Title: xseB (Exodeoxyribonuclease 7 small subunit) in Bacillus subtilis

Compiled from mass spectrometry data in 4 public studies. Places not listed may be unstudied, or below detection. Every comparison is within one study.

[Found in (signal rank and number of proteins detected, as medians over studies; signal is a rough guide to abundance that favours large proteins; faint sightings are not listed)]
- spores and germinating cells; #810 of 1500 (1 study)
- pellicle biofilm; #1100 of 2500 (1 study)

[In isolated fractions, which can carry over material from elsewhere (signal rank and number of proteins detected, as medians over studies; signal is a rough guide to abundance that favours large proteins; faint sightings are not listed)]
- cultured cells, soluble fraction; #490 of 1700 (1 study)

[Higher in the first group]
- 3% ethanol (60 min) vs untreated, in rsbRA/rsbS stop-codon strain — Bacillus subtilis PY79 cells with stop codons in rsbRA and rsbS and deletion of other stressosome components — 1.8-fold (n=3)

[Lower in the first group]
- 3% ethanol (60 min) vs untreated — Bacillus subtilis PY79 wild-type cells — 1.5-fold (n=3)